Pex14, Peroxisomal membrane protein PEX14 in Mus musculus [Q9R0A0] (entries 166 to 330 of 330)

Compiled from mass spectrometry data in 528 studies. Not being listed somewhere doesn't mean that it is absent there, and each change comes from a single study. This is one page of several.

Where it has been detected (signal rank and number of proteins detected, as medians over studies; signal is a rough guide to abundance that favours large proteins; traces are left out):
- mIMCD-3 cells | no. 2800 of 5100 (2 studies, 2700 to 2900)
- CD4+ T cells | no. 3300 of 7100 (6 studies, 2400 to 3800)
- MutuDC cells | no. 3200 of 6400 (1 study)
- jejunum | no. 3400 of 7600 (2 studies, 3300 to 3600)
- natural killer cells | no. 2700 of 4600 (2 studies, 2400 to 2900)
- hippocampus | no. 2900 of 5300 (19 studies, middle half 2500 to 3300)
- lymph node T cells | no. 3300 of 7000 (1 study)
- cortical cultures | no. 2600 of 4200 (1 study)
- glomerulus | no. 3400 of 7200 (2 studies, 3100 to 3600)
- cardiomyocytes | no. 3000 of 5800 (2 studies, 2600 to 3500)
- colon | no. 3800 of 8800 (3 studies, 3300 to 4900)
- mixed forebrain culture | no. 2300 of 3300 (1 study)
- left ventricle | no. 2800 of 4900 (3 studies, 2600 to 3200)
- cerebellum | no. 3300 of 6700 (4 studies, 2600 to 3500)
- B16 cells | no. 3000 of 5600 (1 study)
- sciatic nerve | no. 3200 of 6400 (5 studies, 1700 to 3800)
- cortical neurons (Mus musculus with West Nile virus) | no. 2800 of 4800 (1 study)
- lung tumor | no. 3000 of 5500 (1 study)
- proximal colon | no. 3200 of 5900 (1 study)
- distal colon | no. 3200 of 6000 (1 study)
- stomach | no. 3600 of 7700 (3 studies, 3000 to 4800)
- cortical cultures (Mus musculus with Human alphaherpesvirus 1) | no. 2600 of 4100 (1 study)
- small intestine | no. 3200 of 6000 (2 studies, 2900 to 3500)
- Ba/F3 cells | no. 3000 of 5300 (2 studies, 2700 to 3400)
- right ventricle | no. 2900 of 4900 (3 studies, 2800 to 3200)
- retinal progenitor cells | no. 2900 of 4700 (1 study)
- hippocampal CA pyramidal cell layer | no. 2600 of 3800 (1 study)
- spleen B cells | no. 3300 of 5900 (2 studies, 2900 to 3600)
- gastrocnemius muscle | no. 2900 of 4700 (2 studies, 2500 to 3300)
- heart left ventricle | no. 3000 of 5100 (2 studies, 2700 to 3400)
- kidney glomerulus | no. 4000 of 8800 (1 study)
- activated B cells | no. 3800 of 7800 (2 studies, 2800 to 4800)
- bEnd.3 cells | no. 3200 of 5300 (2 studies, 2800 to 3500)
- T-cell blasts | no. 2800 of 4100 (1 study)
- astrocytes | no. 3600 of 6800 (2 studies, 2800 to 4400)
- spleen | no. 4000 of 8100 (7 studies, 2700 to 6300)
- skin fibroblasts | no. 3300 of 5400 (1 study)
- left atrium | no. 3400 of 5500 (1 study)
- thoracic aorta | no. 4100 of 7900 (1 study)
- cardiac outflow tract | no. 3600 of 6200 (1 study)
- lung fibroblasts | no. 4000 of 7100 (1 study)
- N9 microglia | no. 3700 of 6300 (1 study)
- neocortex | no. 3400 of 5100 (1 study)
- Paneth cells (Mus musculus with Salmonella enterica) | no. 3200 of 4600 (1 study)
- MH22a cells | no. 3800 of 6300 (1 study)
- NSC-34 cells | no. 3800 of 6300 (1 study)
- AML cells | no. 3600 of 5600 (1 study)
- small cell lung cancer cells | no. 3700 of 5700 (1 study)
- pancreatic epithelial cells | no. 3600 of 5400 (1 study)
- right atrium | no. 3700 of 5500 (2 studies, 3500 to 3800)
- cortical astrocytes | no. 4000 of 6500 (1 study)
- thymus | no. 4700 of 7900 (2 studies, 4100 to 5300)
- pancreas | no. 4800 of 7400 (2 studies, 4700 to 4800)

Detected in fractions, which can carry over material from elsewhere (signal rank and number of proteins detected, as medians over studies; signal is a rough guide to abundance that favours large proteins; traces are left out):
- inferior colliculus, synaptosome-enriched P2 fraction | no. 230 of 4700 (1 study)
- liver, nuclear extract | no. 620 of 6500 (1 study)
- kidney, nuclear extract | no. 670 of 7200 (1 study)
- liver, mitochondria | no. 390 of 2100 (6 studies, 230 to 620)
- neocortex, polysomes | no. 420 of 2000 (1 study)
- intestine, integral membranes | no. 420 of 1900 (1 study)
- urinary bladder, integral membranes | no. 460 of 1800 (1 study)
- GT1-7 cells, light organelle pellet | no. 810 of 3500 (1 study)
- lung, integral membranes | no. 640 of 2200 (1 study)
- embryonic stem cells, nucleus | no. 1200 of 6700 (1 study)
- hepatic stellate cells, membranes | no. 960 of 3900 (1 study)
- mesothelial cells, membranes | no. 1200 of 6000 (1 study)
- C2C12 cells, nucleus | no. 1200 of 5800 (1 study)
- pancreas, soluble fraction | no. 1100 of 4000 (1 study)
- brain, membranes | no. 1200 of 4300 (2 studies, 1100 to 1300)
- bone marrow, membranes | no. 1700 of 8500 (1 study)
- hippocampus, synaptosomes | no. 1400 of 4800 (1 study)
- gonadal white adipocytes, culture medium | no. 1900 of 6900 (1 study)
- lung, nuclear extract | no. 2000 of 7400 (1 study)

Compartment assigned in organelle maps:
- peroxisome | kidney, liver, E14TG2a cells

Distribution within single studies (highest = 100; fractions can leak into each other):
- MII oocytes 100, late 2-cell embryo 98, 4-cell embryo 97, morula 90, down to blastocyst 38
- kidney 100, liver 99, brain 43
- kidney 100, gonadal adipose tissue 93, liver 88, subcutaneous white adipose tissue 88, down to large intestine 26
- fractions of neural stem cells: nucleus 100, whole 54, cytosol 29
- fractions of 4T1 cells: 2800 g pellet 100, blebbisomes 66, large extracellular vesicles 35, motile vesicles 23, down to small extracellular vesicles 3

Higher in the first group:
- LPS + IL-4 stimulation vs naive, in primary B cells from mouse lymph nodes, activated in culture: 2.2× (n=3)
- anti-CD40 (40 h) vs naive, in B cells purified from lymph nodes of adult C57BL/6 mice: 1.6× (n=3)
- anti-IgM + anti-CD40 (40 h) vs naive, in B cells purified from lymph nodes of adult C57BL/6 mice: 1.6× (n=3)
- anti-IgM + anti-CD40 + IL-4 (40 h) vs naive, in B cells purified from lymph nodes of adult C57BL/6 mice: 1.6× (n=3)
- CPT1 inhibitor vs none, both under mTOR inhibitor for 5 days, in single pre-implantation mouse embryos: 1.6× (n=4)
- cold (6 °C) for 3 days vs thermoneutrality (30 °C), in crude mitochondrial fraction from brown adipose tissue of adult mice: quantified only in cold 3 d (n=3)
- cold (6 °C) for 7 days vs thermoneutrality (30 °C), in crude mitochondrial fraction from brown adipose tissue of adult mice: quantified only in cold 7 d (n=3)
- Emc3 knockout vs floxed control, in brown adipose tissue of mice: 3.2× (n=3)
- sorafenib vs DMSO, in C2C12 mouse myotubes: 2.2× (n=3)
- CD3/CD28 activation for 24 h vs non-stimulated, empty vector, in primary CD4+ T cells from mice transduced with an empty vector: 1.5× (n=4)
- CD3/CD28 activation for 48 h vs non-stimulated, empty vector, in primary CD4+ T cells from mice transduced with an empty vector: 1.8× (n=4)
- CD3/CD28 stimulation for 48 h vs not stimulated, Foxk1 knockout, in CD8+ T cells from wild-type mice: 2.2× (n=4)
- Pex2 knockout vs control, in cerebellum of 10-day-old mice: 2× (n=5)
- Pex2 knockout vs control, in cerebral cortex of 10-day-old mice: 1.5× (n=5)
- wild-type C. rodentium-attached cells (6 dpi) vs uninfected, in EpCAM+ colonic epithelial cells sorted from distal colon of C57BL/6 mice: 1.4× (n=3)
- CRM12 C. rodentium-attached cells (6 dpi) vs uninfected, in EpCAM+ colonic epithelial cells sorted from distal colon of C57BL/6 mice: 1.4× (n=3)
- CYLD-deficient vs wild-type, day 3 of reprogramming, in mouse embryonic fibroblasts and early iPSC colonies during reprogramming with Yamanaka factors: 2.8× (n=3)
- CYLD-deficient vs wild-type, day 4 of reprogramming, in mouse embryonic fibroblasts and early iPSC colonies during reprogramming with Yamanaka factors: 2.3× (n=3)
- cardiac-specific Cox10 knockout vs wild type, in heart of young mice: 1.4× (n=5)
- AML1-ETO-driven vs MLL-AF9-driven leukemia, in leukemia stem cell-enriched GFP+Kit+ bone marrow cells from mice transplanted with LSK cells transduced with an oncogene: 1.8× (n=4)
- lanifibranor (30 mg/kg, 21 days) vs vehicle, in liver of female Lal-/- (lysosomal acid lipase-deficient) mice: 1.7× (n=4)
- bleomycin vs saline, in Vcan heterozygous mice, in lung tissue of mice: 1.8× (n=3)
- IL-4 vs untreated, in cultured primary mouse mast cells: 1.5× (n=4)
- IgE and IL-4 vs untreated, in cultured primary mouse mast cells: 1.7× (n=4)
- postnatal day 5 vs day 2, in oocytes isolated from mouse ovaries: 3.4× (n=6)
- postnatal day 15 vs day 10, in oocytes isolated from mouse ovaries: 1.9× (n=6)
- Maea conditional knockout (Vav1-Cre) vs wild type, in sorted blood reticulocytes of mice: 2× (n=2)
- Tmem232 knockout vs wild type, in sperm from the cauda epididymis of 8-week-old male mice: 1.8× (n=3)
- cold (5 °C) vs thermoneutral (30 °C), 3 weeks, in subcutaneous white adipose tissue of male C57BL/6J mice: 2.1× (n=5)
- 5% protein vs 20% protein diet, both high-carbohydrate, wild type, in white adipose tissue of mice: 1.5× (n=4)

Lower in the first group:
- Lactobacillus reuteri lysate vs untreated, day 8 of differentiation, in 3T3-L1 adipocytes differentiated in culture: 1.5× (n=4)
- trametinib plus nintedanib (3 days) vs untreated, in secreted proteins in concentrated culture supernatant of mouse 9091 pancreatic cancer cells: 2× (n=3)
- trametinib plus nintedanib (7 days) vs untreated, in secreted proteins in concentrated culture supernatant of mouse 9091 pancreatic cancer cells: quantified only in 9091 control (n=3)
- blastocyst vs full-grown oocyte, in blastocysts from C57BL/6J female x PWK/PhJ male mice, cultured in vitro from 8-cell embryos vs full-grown oocytes of C57BL/6J female mice: 3× (n=2)
- Usp30 knockout vs wild type, IL-2 maintained, in in vitro activated cytotoxic T lymphocytes from mouse, maintained in IL-2: 1.7× (n=4)
- day 3 vs day 0 of reprogramming, wild-type, in mouse embryonic fibroblasts and early iPSC colonies during reprogramming with Yamanaka factors: 2.2× (n=3)
- day 4 neutrophils vs day 0 progenitors, control cells, in neutrophils differentiated from mouse Hoxb8 cells for 4 days vs mouse Hoxb8 cell-derived progenitors, before differentiation: 2.3× (n=3)
- extracellular Kdo2-lipid A (1 ng/mL, 24 h) vs untreated, in immortalized bone-marrow-derived macrophages from mice: 2.1× (n=3)
- Pam3CSK4 priming then transfected lipid IVa vs untreated, in immortalized bone-marrow-derived macrophages from mice: 1.8× (n=3)
- 4F mini-oocytes (day 21) vs in vivo fully grown oocytes, in oocyte-like cells (mini-oocytes) induced in culture from mouse embryonic stem cells vs fully grown oocytes collected from ovaries of mice: 2.7× (n=3)
- 8F mini-oocytes (day 21) vs in vivo fully grown oocytes, in oocyte-like cells (mini-oocytes) induced in culture from mouse embryonic stem cells vs fully grown oocytes collected from ovaries of mice: 2.1× (n=3)

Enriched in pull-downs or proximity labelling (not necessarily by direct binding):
- astrocyte TurboID pull-down vs tdTomato control pull-down, both LPS-injected, in streptavidin pull-downs of biotinylated proteins from cortex of adult mice with astrocyte-specific AAV expression: quantified only in TurboID LPS (n=3)
- anti-MYT1L pull-down vs IgG control, in wild-type mice, in immunoprecipitates from brain hemispheres of newborn (P0) mice: 1100× (n=3)
- anti-MYT1L pull-down vs IgG control, in heterozygous Myt1l mutant mice, in immunoprecipitates from brain hemispheres of newborn (P0) mice: 1900× (n=3)
- anti-MYT1L pull-down vs IgG control, in homozygous Myt1l mutant mice, in immunoprecipitates from brain hemispheres of newborn (P0) mice: 2600× (n=3)
- AP-2 alpha immunoprecipitation vs control IgG immunoprecipitation, in anti-AP-2 alpha and control IgG immunoprecipitates from cerebellum of 8-week-old wild-type mice: quantified only in AP-2 alpha IP (n=4)
- SNCA BioID pull-down vs luciferase BioID control, in BioID streptavidin pull-downs from cultured mouse cortical neurons: 2.2× (n=3)
- anti-IgLON5 antibody-induced IgLON5 cluster proximity labeling vs control IgG labeling, in primary hippocampal neurons from wild-type neonatal mice cultured to DIV12, biotinylated by antibody-guided proximity labeling: quantified only in anti-IgLON5 (n=4)
- TRF2 ChIP vs IgG ChIP, in ChIP pull-downs of crosslinked chromatin from mouse liver: quantified only in TRF2 ChIP (n=4)
- Anxa1-Cre APEX2 pull-down vs Cre-negative control, Lrrk2 G2019S vehicle, in streptavidin pull-downs of APEX2-biotinylated proteins from the substantia nigra pars compacta of adult mice with Anxa1-Cre-targeted dopamine neurons: quantified only in G2019S vehicle (n=3)

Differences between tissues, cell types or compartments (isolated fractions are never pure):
- MoVes vs small EVs, in extracellular vesicles from mouse 4T1 breast cancer cells: 7.4× higher (n=3)
- MoVes vs large EVs, in extracellular vesicles from mouse 4T1 breast cancer cells: 1.6× lower (n=3)
- kidney vs brain, in Mus musculus: 2.3× higher (n=2)
- liver vs brain, in Mus musculus: 2.3× higher (n=2)
- lung vs liver, ZT7, in Mus musculus nuclear extract: 2.6× lower (n=3)
- lung vs liver, ZT10, in Mus musculus nuclear extract: 3.2× lower (n=3)
- nucleus vs whole cell input, in mouse neural stem cells: 1.7× higher (n=4)
- nucleus vs cytosol, in mouse neural stem cells: 3.3× higher (n=4)
- sorted mast cells vs total peritoneal exudate cells, in Mus musculus: 3.9× higher (n=6)
- pDC vs cDC1, in Mus musculus: 2.4× higher (n=4)
- right atrium vs right ventricle, in heart tissue of mice: 1.7× lower (n=3)
- exosomes vs parental cell lysate, in Mus musculus T-cell blasts: 4.7× higher (n=3)

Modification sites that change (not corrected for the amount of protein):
- S232 phosphorylation (Q9R0A0): BCNU and auranofin (2 h) vs untreated, both stimulated with insulin, in 3T3-L1 adipocytes differentiated in culture from fibroblasts: 1.8× higher (n=4)
- S232 phosphorylation (Q9R0A0): insulin stimulation vs no insulin, both untreated, in 3T3-L1 adipocytes differentiated in culture from fibroblasts: 4.1× higher (n=4)
- S232 phosphorylation (Q9R0A0): insulin (100 nM, 10 min) vs no insulin, in control cells, in mouse 3T3-L1 adipocytes differentiated in culture: 2.8× higher (n=6)
- S232 phosphorylation (Q9R0A0): insulin (100 nM, 10 min) vs no insulin, in MPQ-treated cells, in mouse 3T3-L1 adipocytes differentiated in culture: 6.2× higher (n=4)
- S232 phosphorylation (Q9R0A0): insulin (100 nM, 10 min) vs no insulin, in antimycin A-treated cells, in mouse 3T3-L1 adipocytes differentiated in culture: 5.9× higher (n=4)
- S232 phosphorylation (Q9R0A0): MEK inhibitor vs DMSO, in mouse Ba/F3 pro-B cells expressing JAK2 V617F: quantified only in DMSO (n=4)
- S232 phosphorylation (Q9R0A0): Fgfr2 lacking exon 18 overexpression vs GFP, in mouse NMuMG mammary epithelial cells stably expressing the indicated construct: 2.3× higher (n=4)
- S232 phosphorylation (Q9R0A0): Fgfr2 lacking exon 18 vs full-length Fgfr2, in mouse NMuMG mammary epithelial cells stably expressing the indicated construct: 1.9× higher (n=4)
- S232 phosphorylation (Q9R0A0): Fgfr2 lacking exon 18 fused to Bicc1 vs full-length Fgfr2 fused to Bicc1, in mouse NMuMG mammary epithelial cells stably expressing the indicated construct: 1.8× higher (n=3)
- S234 phosphorylation (Q9R0A0): insulin (100 nM, 10 min) vs no insulin, in MPQ-treated cells, in mouse 3T3-L1 adipocytes differentiated in culture: 9.8× higher (n=4)
- S249 phosphorylation (Q9R0A0): 72 h of epiblast-like cell induction vs untreated, in mouse embryonic stem cells (E14TG2a) differentiated towards epiblast-like cells: 7× lower (n=4)
- S252 phosphorylation (Q9R0A0): insulin stimulation vs no insulin, both untreated, in 3T3-L1 adipocytes differentiated in culture from fibroblasts: 7.1× higher (n=4)
- S252 phosphorylation (Q9R0A0): JAK2 V617F vs wild-type JAK2, both untreated, in mouse Ba/F3 pro-B cells expressing JAK2: 5× higher (n=4)
- S252 phosphorylation (Q9R0A0): HBSS starvation (1 h) vs fed DMEM, in ULK1-re-expressing cells, in ULK1/ULK2 double knockout mouse embryonic fibroblasts: 2.5× lower (n=5)
- S265 phosphorylation (Q9R0A0): long-acting glucagon analogue vs vehicle, chow diet, in liver of mice: 2.2× higher (n=4)
- S273 phosphorylation (Q9R0A0): JAK2 V617F vs wild-type JAK2, both untreated, in mouse Ba/F3 pro-B cells expressing JAK2: 5.2× lower (n=4)
- S274 phosphorylation (Q9R0A0): HBSS starvation (1 h) vs fed DMEM, in ULK1-re-expressing cells, in ULK1/ULK2 double knockout mouse embryonic fibroblasts: 1.7× higher (n=5)
- S274 phosphorylation (Q9R0A0): 72 h of epiblast-like cell induction vs untreated, in mouse embryonic stem cells (E14TG2a) differentiated towards epiblast-like cells: quantified only in 72 h (n=4)
- S275 phosphorylation (Q9R0A0): chronic insulin vs untreated, both insulin-stimulated, in mouse 3T3-L1 adipocytes differentiated in culture: 3.2× higher (n=4)
- S282 phosphorylation (Q9R0A0): chronic insulin vs untreated, both insulin-stimulated, in mouse 3T3-L1 adipocytes differentiated in culture: 2.9× higher (n=4)
- S282 phosphorylation (Q9R0A0): MEK inhibitor vs DMSO, in mouse Ba/F3 pro-B cells expressing JAK2 V617F: quantified only in MEK inhibitor (n=4)
- S282 phosphorylation (Q9R0A0): Ybx1 shRNA knockdown vs non-targeting shRNA, in mouse Ba/F3 pro-B cells expressing JAK2 V617F: 1.6× higher (n=4)
- S334 phosphorylation (Q9R0A0): chronic insulin vs untreated, both insulin-stimulated, in mouse 3T3-L1 adipocytes differentiated in culture: 2.1× higher (n=4)
- S334 phosphorylation (Q9R0A0): antimycin A vs untreated, both insulin-stimulated, in mouse 3T3-L1 adipocytes differentiated in culture: 2.4× higher (n=4)
- S334 phosphorylation (Q9R0A0): antimycin A vs untreated, both unstimulated, in mouse 3T3-L1 adipocytes differentiated in culture: 2.2× higher (n=4)